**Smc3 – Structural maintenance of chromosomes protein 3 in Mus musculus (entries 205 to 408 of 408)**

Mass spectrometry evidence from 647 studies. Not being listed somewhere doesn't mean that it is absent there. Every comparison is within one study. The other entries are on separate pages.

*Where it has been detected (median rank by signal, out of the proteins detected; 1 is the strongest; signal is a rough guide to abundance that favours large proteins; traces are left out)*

- bEnd.3 cells [#1400 of 5300 (2 studies, 1000 to 1900)]
- Paneth cells (Mus musculus with Salmonella enterica) [#1400 of 4600 (1 study)]
- lens [#1200 of 3100 (2 studies, 1100 to 1200)]
- paw skin [#1700 of 6900 (2 studies, 1700 to 1800)]
- Paneth cells [#1400 of 4600 (1 study)]
- intestinal epithelial cells [#1800 of 7300 (1 study)]
- gonadal white adipocytes [#1900 of 7600 (1 study)]
- osteoclasts [#1300 of 3400 (1 study)]
- kidney [#1700 of 5700 (21 studies, middle half 1100 to 2500)]
- tendon [#1200 of 3000 (2 studies, 920 to 1500)]
- thoracic aorta [#2000 of 7900 (1 study)]
- cecal submucosal edema [#1000 of 2100 (1 study)]
- embryonic cerebral cortex [#1800 of 6200 (2 studies, 1600 to 1900)]
- Hoxb8 progenitor cells [#1600 of 4800 (1 study)]
- cultured microglia [#1900 of 7000 (1 study)]
- colon absorptive progenitor cells [#940 of 1600 (1 study)]
- C2C12 cells [#1800 of 6100 (2 studies, 1600 to 2000)]
- dorsal root ganglion [#2100 of 7900 (3 studies, 520 to 2800)]
- primary neurons [#2200 of 9200 (1 study)]
- cerebellum [#1800 of 5700 (8 studies, middle half 1300 to 2000)]
- pancreatic cancer cells [#2000 of 7100 (1 study)]
- colon [#1500 of 3900 (9 studies, middle half 1300 to 2000)]
- hepatocytes [#1900 of 6600 (3 studies, 1000 to 2300)]
- testis [#1800 of 5500 (8 studies, middle half 1300 to 2000)]
- tenocytes [#1900 of 6200 (1 study)]
- colon (Mus musculus with Citrobacter rodentium) [#1700 of 4700 (1 study)]
- muscle [#1400 of 3500 (2 studies, 1100 to 1800)]
- monocytic MDSCs [#1100 of 1900 (1 study)]
- subcutaneous adipose tissue [#2300 of 8700 (1 study)]
- pericytes [#1800 of 5000 (1 study)]
- visceral adipose tissue [#2400 of 8700 (1 study)]
- epididymal white adipose tissue [#1900 of 5500 (4 studies, 1000 to 3000)]
- Hoxb8-derived neutrophils [#1600 of 3900 (1 study)]
- Hoxb8-derived macrophages [#1800 of 5100 (2 studies, 1700 to 1900)]
- pancreatic islets [#2000 of 5900 (5 studies, 1100 to 2100)]
- aortic arch [#1100 of 1700 (1 study)]
- bone marrow-derived dendritic cells [#1400 of 2900 (2 studies, 1300 to 1500)]
- olfactory bulb [#1600 of 3600 (3 studies, 1500 to 2000)]
- frontal cortex [#1900 of 5400 (2 studies, 980 to 2900)]
- intestine [#2100 of 6000 (4 studies, 850 to 3100)]
- bone marrow-derived dendritic cells (Mus musculus with Murine coronavirus) [#1400 of 2600 (1 study)]
- cerebral microvessels [#1300 of 2300 (1 study)]
- colon enterocytes [#1000 of 1500 (1 study)]
- cecum [#1800 of 4200 (1 study)]
- liver [#2000 of 5300 (64 studies, middle half 1400 to 2900)]
- small intestine [#2100 of 6000 (2 studies, 1900 to 2300)]
- lymph node fibroblastic reticular cells [#1400 of 2800 (1 study)]
- sciatic nerve [#2200 of 6400 (5 studies, 1100 to 2400)]
- reticulocytes [#1400 of 2500 (1 study)]
- Pfa1 embryonic fibroblasts [#1200 of 1900 (1 study)]
- skeletal muscle [#1700 of 3800 (5 studies, 690 to 2400)]
- hippocampal graft (Homo sapiens with Mus musculus) [#2500 of 7600 (1 study)]
- reprogrammed hepatocytes [#1800 of 3800 (1 study)]
- cerebral cortex [#2300 of 6600 (9 studies, middle half 2000 to 2500)]
- heart [#2000 of 4800 (16 studies, middle half 860 to 2500)]
- right atrium [#2100 of 5500 (2 studies, 1800 to 2400)]
- Hepa 1-6 cells [#2600 of 7800 (1 study)]
- muscle-tendon junction [#1800 of 3400 (1 study)]
- left atrium [#2200 of 5300 (2 studies, 1900 to 2500)]
- peripheral nerve [#1700 of 2900 (1 study)]
- brain [#2400 of 5900 (31 studies, middle half 1300 to 3400)]
- prefrontal cortex [#2300 of 5600 (4 studies, 1600 to 2400)]
- retinal progenitor cells [#2100 of 4700 (1 study)]
- midbrain [#2200 of 5100 (1 study)]
- large intestine [#2700 of 7300 (1 study)]
- circle of Willis [#2000 of 4000 (1 study)]
- stomach [#2800 of 7700 (3 studies, 1800 to 2900)]
- aortic root [#1600 of 2400 (1 study)]
- subcutaneous white adipose tissue [#2500 of 6100 (3 studies, 2100 to 3000)]
- hippocampal neurons [#2800 of 7300 (2 studies, 2400 to 3200)]
- adipose tissue [#2700 of 6500 (1 study)]
- skin [#1700 of 2700 (3 studies, 760 to 1800)]
- aorta [#2200 of 4400 (3 studies, 1500 to 2400)]
- kidney tubules [#2800 of 6100 (2 studies, 2600 to 2900)]
- calvarial osteoblasts [#2500 of 4800 (1 study)]
- striatum [#2700 of 5700 (7 studies, 950 to 3900)]
- liver-recruited macrophages [#2500 of 4600 (1 study)]
- quadriceps muscle [#2200 of 3600 (2 studies, 1100 to 3200)]
- hippocampus [#2700 of 5200 (17 studies, middle half 1900 to 3100)]
- soleus muscle [#2600 of 4800 (5 studies, 1700 to 2900)]
- dentate gyrus [#2600 of 4700 (1 study)]
- granulosa cells [#2100 of 3200 (1 study)]
- gonadal adipose tissue [#3000 of 6400 (1 study)]
- brown adipose tissue [#2600 of 4700 (7 studies, 1200 to 3000)]
- GT1-7 cells [#2400 of 3700 (1 study)]
- C2C12 myotubes [#2400 of 3800 (3 studies, 1600 to 2900)]
- mini-oocytes [#3000 of 6000 (1 study)]
- cortico-hippocampal neurons [#2500 of 4000 (1 study)]
- sperm [#2800 of 4700 (2 studies, 2400 to 3300)]
- hypothalamus [#3400 of 6700 (4 studies, 3100 to 3400)]
- right ventricle [#2900 of 4900 (3 studies, 2200 to 3300)]
- gastrocnemius muscle [#2900 of 4700 (2 studies)]
- left ventricle [#3000 of 4800 (5 studies, 1700 to 3300)]
- corpus callosum [#2900 of 4500 (1 study)]

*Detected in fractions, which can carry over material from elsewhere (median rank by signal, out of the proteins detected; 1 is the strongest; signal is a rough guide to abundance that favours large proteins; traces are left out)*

- embryonic fibroblasts, chromatin gradient fraction 2 [#10 of 1900 (1 study)]
- embryonic fibroblasts, chromatin gradient fraction 3 [#17 of 990 (1 study)]
- liver, pericentric heterochromatin [#47 of 2100 (1 study)]
- liver, nucleus [#74 of 2800 (1 study)]
- early differentiated embryonic stem cells, chromatin [#95 of 4200 (1 study)]
- embryonic fibroblasts, chromatin gradient fraction 4 [#64 of 1900 (1 study)]
- brain, pericentric heterochromatin [#92 of 2800 (1 study)]
- forebrain excitatory neurons, nucleus [#95 of 2100 (1 study)]
- brain, nucleus [#120 of 3100 (1 study)]
- epiblast stem cells, chromatin [#160 of 4000 (1 study)]
- embryonic stem cells, nuclear extract [#150 of 3200 (2 studies, 110 to 190)]
- SCLC cells, extracellular vesicles [#160 of 2300 (1 study)]
- MH-S cells, extracellular vesicles [#240 of 4300 (1 study)]
- retina outer nuclear layer, outer nuclear layer [#240 of 3200 (1 study)]
- pancreas, soluble fraction [#270 of 4000 (1 study)]
- leptotene/zygotene spermatocytes, chromatin [#180 of 1700 (1 study)]
- pluripotent stem cells, chromatin [#350 of 5600 (1 study)]
- embryonic stem cells, chromatin [#280 of 3400 (6 studies, 110 to 400)]
- embryonic stem cells, mitotic chromosomes [#310 of 3100 (1 study)]
- J774 macrophages, light membranes [#320 of 3100 (1 study)]
- C2C12 cells, nucleus [#500 of 5800 (1 study)]
- prostate dorsolateral lobe, extracellular matrix [#230 of 1200 (1 study)]
- embryonic stem cells, nucleus [#460 of 4200 (3 studies, 46 to 880)]
- retina photoreceptor segments, photoreceptor segments [#640 of 3000 (1 study)]
- embryonic stem cells, cytosol [#670 of 3300 (1 study)]
- heart left ventricle, soluble fraction [#740 of 3800 (1 study)]
- brown adipose tissue, mitochondria [#830 of 4300 (1 study)]
- liver, post-nuclear supernatant [#790 of 3800 (1 study)]
- mesothelial cells, cytosol [#840 of 4200 (1 study)]
- pachytene/diplotene/diakinesis spermatocytes, chromatin [#590 of 2000 (1 study)]
- stem cells, chromatin [#880 of 4300 (1 study)]
- cerebral cortex, synaptoneurosomes [#1300 of 8600 (1 study)]
- bone marrow neutrophils, neutrophil extracellular traps [#990 of 4600 (1 study)]
- E0771 LM2 cells, plasma membrane [#840 of 3300 (1 study)]
- brain microvessels, microvascular fragments [#1400 of 9100 (1 study)]
- spinal cord, insoluble fraction [#970 of 3800 (1 study)]
- small intestinal epithelial cells, cytosol [#1100 of 4900 (1 study)]
- bone marrow, cytoplasm [#1500 of 7300 (1 study)]
- bone marrow neutrophils, neutrophil extracellular traps (Mus musculus with SFTS virus) [#1200 of 4200 (1 study)]
- lung, nuclear extract [#1700 of 7400 (1 study)]
- heart, membranes [#1400 of 4900 (1 study)]
- mesothelial cells, membranes [#1500 of 6000 (1 study)]
- liver, nuclear extract [#1600 of 6500 (1 study)]
- bone marrow, membranes [#1900 of 8500 (1 study)]
- small intestinal epithelial cells, membranes [#1800 of 6400 (1 study)]

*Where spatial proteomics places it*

- chromatin [kidney, liver, E14TG2a cells]
- nucleus [liver, RAW264.7 cells]

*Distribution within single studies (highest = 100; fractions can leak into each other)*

- blastocyst 100, morula 45, 8-cell embryo 42, 4-cell embryo 28, down to MII oocytes 20
- microglia 100, cultured microglia 16, BV-2 cells 14
- cerebellum 100, hippocampus 44, cerebral cortex 38
- bone marrow 100, spleen 61, small intestine 58, lung 54, down to heart 22
- fractions of neural stem cells: nucleus 100, whole 20, cytosol 13
- cerebellum 100, olfactory bulb 65, septum 41, tectum 36, down to frontal cortex 34
- fractions of 4T1 cells: large extracellular vesicles 100, 2800 g pellet 85, small extracellular vesicles 73, blebbisomes 42, down to motile vesicles 11

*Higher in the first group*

- 8-cell embryo vs 4-cell embryo [mouse oocytes and preimplantation embryos]: 1.5x (n=3)
- trametinib plus nintedanib (7 days) vs untreated [secreted proteins in concentrated culture supernatant of mouse 9091 pancreatic cancer cells]: 2.3x (n=3)
- CYLD-deficient vs wild-type, day 4 of reprogramming [mouse embryonic fibroblasts and early iPSC colonies during reprogramming with Yamanaka factors]: 1.5x (n=3)
- unilateral ureteral obstruction vs sham operation [kidney of adult mice]: quantified only in UUO (n=5)
- Pkd1nl/nl vs wild type [extracted fraction of kidneys from mice]: 5.7x (n=4)

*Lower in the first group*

- LPS + IL-4 stimulation vs naive [primary B cells from mouse lymph nodes, activated in culture]: 1.8x (n=3)
- activated vs naive [primary B cells from mouse lymph nodes]: 1.6x (n=3)
- anti-IgM + anti-CD40 + IL-4 (40 h) vs naive [B cells purified from lymph nodes of adult C57BL/6 mice]: 1.6x (n=3)
- anti-IgM + IL-4 (40 h) vs naive [B cells purified from lymph nodes of adult C57BL/6 mice]: 1.6x (n=3)
- Compound 27 Elovl1 inhibitor (7 days) vs vehicle [membrane fraction of bone marrow cells from INR leukemic mice co-cultured with bone marrow endothelial cells]: 2x (n=3)
- CD3/CD28 stimulation for 48 h vs not stimulated, Foxk1 knockout [CD8+ T cells from wild-type mice]: 1.6x (n=4)
- DSS colitis day 10 vs healthy [decellularized extracellular matrix of colon from mice]: 1.8x (n=5)
- DSS colitis day 80 vs healthy [decellularized extracellular matrix of colon from mice]: 2.2x (n=5)
- LPS (24 h) vs untreated [immortalized mouse macrophages (wild type)]: 1.6x (n=3)
- LPS (6 h) vs untreated, in MARCKS knockout cells [immortalized mouse macrophages with CRISPR MARCKS knockout]: 1.5x (n=3)
- LPS (24 h) vs untreated, in MARCKS knockout cells [immortalized mouse macrophages with CRISPR MARCKS knockout]: 1.5x (n=3)
- high-fat diet-induced obesity vs chow-fed control [inguinal white adipose tissue of adult male C57BL/6J mice]: 2.5x (n=5)
- 4 weeks vs 1 week of age [kidney of C57BL/6J mice]: 1.7x (n=10)
- postnatal day 1 vs embryonic day 15.5, wild type [whole lenses of postnatal day 1 C57BL/6J mice vs whole lenses of embryonic day 15.5 C57BL/6J mice]: 1.3x (n=3)
- hepatocyte Tsc1 knockout with RagA GTP vs wild type [livers of adult female mice after 24 h fasting]: 1.3x (n=4)
- IL-4 vs untreated [cultured primary mouse mast cells]: 1.6x (n=4)
- IgE and IL-4 vs untreated [cultured primary mouse mast cells]: 2.1x (n=4)
- IL-4 and IL-33 vs untreated [cultured primary mouse mast cells]: 1.6x (n=4)
- IgE, IL-4 and IL-33 vs untreated [cultured primary mouse mast cells]: 1.7x (n=4)
- day 21 vs day 7 of osteogenic differentiation [matrix vesicles isolated from extracellular matrix of MC3T3-E1 mouse osteoblast cultures]: 3.8x (n=3)
- P0 vs E17 [neocortex lysate of CD-1 mice]: 2x (n=3)
- beta-cell Vps41 knockout vs floxed control [pancreatic islets of female mice]: 1.5x (n=3)

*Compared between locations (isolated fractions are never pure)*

- MoVes vs small EVs [extracellular vesicles from mouse 4T1 breast cancer cells]: 6x lower (n=3)
- MoVes vs large EVs [extracellular vesicles from mouse 4T1 breast cancer cells]: 11x lower (n=3)
- brain capillary fraction vs whole brain lysate [Mus musculus]: 2.1x higher (n=4)
- isolated brain endothelial cells vs full brain tissue [Mus musculus]: 6.5x higher (n=4)
- cerebellum vs frontal cortex [Mus musculus]: 2.7x higher (n=8)
- dentate gyrus granule cells vs CA pyramidal cells [Mus musculus]: 9.2x higher (n=2)
- dorsal spinal cord vs dorsal root ganglia [Mus musculus]: 1.7x higher (n=6)
- nuclear extract vs cytosolic fraction [fractions of E14 mouse embryonic stem cells]: 3.6x higher (n=2)
- crypt region (Paneth cell-enriched) vs smooth muscle [laser-capture microdissected regions of mouse small intestine]: 4.4x higher (n=3)
- villi vs crypts, both pair-fed [Mus musculus]: 1.6x lower (n=7)
- kidney vs brain [Mus musculus]: 1.5x higher (n=2)
- kidney vs liver, ZT4 [Mus musculus nuclear extract]: 1.7x lower (n=3)
- abscess vs cortex, 4 days post infection [Mus musculus]: 5.1x higher (n=3)
- liver vs brain [Mus musculus]: 1.3x higher (n=2)
- lung vs liver, ZT7 [Mus musculus nuclear extract]: 1.5x lower (n=3)
- nucleus vs whole cell input [mouse neural stem cells]: 5x higher (n=4)
- nucleus vs cytosol [mouse neural stem cells]: 7.3x higher (n=4)
- podocytes vs endothelial cells [Mus musculus]: 1.5x lower (n=5)
- outer nuclear layer vs photoreceptor segments, in control mice [Mus musculus]: 3x higher (n=6)
- right atrium vs right ventricle [heart tissue of mice]: 1.5x higher (n=3)
- TIS vs parental cell lysate [Mus musculus T-cell blasts]: 7.7x lower (n=3)
- exosomes vs parental cell lysate [Mus musculus T-cell blasts]: 4.3x lower (n=3)
- TIS vs parental cell lysate [Mus musculus T-cell blasts]: 2.2x lower (n=3)
- exosomes vs parental cell lysate [Mus musculus T-cell blasts]: 2.8x lower (n=3)
- tendon vs central muscle [soleus muscle of mice, dissected into parts]: 2.4x higher (n=4)

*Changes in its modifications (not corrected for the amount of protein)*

- S1065 phosphorylation (Q9CW03): 32 °C vs 37 °C, both in 350 mOsm/l medium [quiescent primary lung fibroblasts from mice, grown to confluence in culture]: 2.3x lower (n=2)
- S1067 phosphorylation (Q9CW03): quizartinib (24 h) vs untreated [mouse Ba/F3 cells expressing FLT3-ITD with the insertion in the juxtamembrane domain]: 1.9x higher (n=4)
- S1074 phosphorylation (Q9CW03): pilocarpine-induced status epilepticus vs mock treatment, both 4 h after, diazepam given to both [hippocampus of adult male C57BL/6N mice]: 1.4x higher (n=4)
- S1083 phosphorylation (Q9CW03): ruxolitinib and EPO vs EPO alone, wild-type JAK2 [mouse Ba/F3 pro-B cells expressing JAK2]: 2.3x higher (n=4)